Title: Lars2 (leucine--tRNA ligase), Rattus norvegicus

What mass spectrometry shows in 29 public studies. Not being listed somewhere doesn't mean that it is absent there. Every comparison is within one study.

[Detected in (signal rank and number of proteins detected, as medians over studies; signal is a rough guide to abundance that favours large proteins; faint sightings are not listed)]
* heart; no. 1400 of 4600 (5 studies, 1300 to 2000)
* prostate; no. 1300 of 3900 (1 study)
* R28 cells; no. 1500 of 4200 (1 study)
* right ventricle; no. 1900 of 5300 (1 study)
* left ventricle; no. 1900 of 5400 (1 study)
* frontal cortex; no. 2200 of 6700 (1 study)
* heart left ventricle; no. 1600 of 3400 (3 studies, 1400 to 1700)
* kidney tubules; no. 2300 of 5900 (1 study)
* kidney; no. 2600 of 7600 (2 studies, 2000 to 3300)
* left atrium; no. 2400 of 5600 (1 study)
* right atrium; no. 2600 of 5700 (1 study)
* INS-1E cells; no. 3600 of 10000 (1 study)
* atrial cardiomyocytes; no. 2500 of 4400 (1 study)
* glomerulus; no. 3000 of 6200 (1 study)
* heart primordium; no. 3300 of 7200 (1 study)
* primitive heart tube; no. 3300 of 7100 (1 study)
* Sertoli cells; no. 2600 of 4400 (1 study)
* hippocampus; no. 3600 of 8000 (3 studies, 3100 to 3600)
* spinal cord; no. 3400 of 6900 (2 studies, 3000 to 3800)
* neurointermediate lobe of pituitary; no. 3900 of 7400 (2 studies, 3800 to 3900)
* bone marrow mesenchymal stromal cells; no. 4200 of 7300 (1 study)
* NR8383 cells; no. 4000 of 6000 (1 study)

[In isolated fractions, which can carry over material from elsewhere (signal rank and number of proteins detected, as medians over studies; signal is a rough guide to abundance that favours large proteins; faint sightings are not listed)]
* INS-1E cells, membranes; no. 1600 of 9300 (1 study)
* frontal cortex, synaptosomes; no. 1600 of 6700 (1 study)

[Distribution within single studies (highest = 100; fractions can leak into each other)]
* fractions of INS-1E cells: membranes 100, whole 34, nucleus 18

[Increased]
* 3 days of differentiation vs undifferentiated myoblasts, in membrane-enriched fraction of rat L6 myoblast cell line differentiated into myotubes: 1.5× (n=3)
* 7-day myotubes vs undifferentiated myoblasts, in membrane-enriched fraction of rat L6 myoblast cell line differentiated into myotubes: 2.1× (n=3)

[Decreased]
* angiotumoroid (tumor cells plus microvascular fragments) vs tumor cell spheroid, in angiotumoroids of primary rat breast tumor cells co-cultured with adipose-derived microvascular fragments in low-attachment culture vs spheroids of primary rat breast tumor cells grown in low-attachment culture: 2.7× (n=4)

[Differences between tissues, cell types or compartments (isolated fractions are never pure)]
* membrane fraction vs total lysate, in Rattus norvegicus INS-1E cells: 2.4× higher (n=3)
* nucleus vs total lysate, in Rattus norvegicus INS-1E cells: 1.9× lower (n=3)
* right atrium vs right ventricle, in heart tissue of rats: 2× lower (n=3)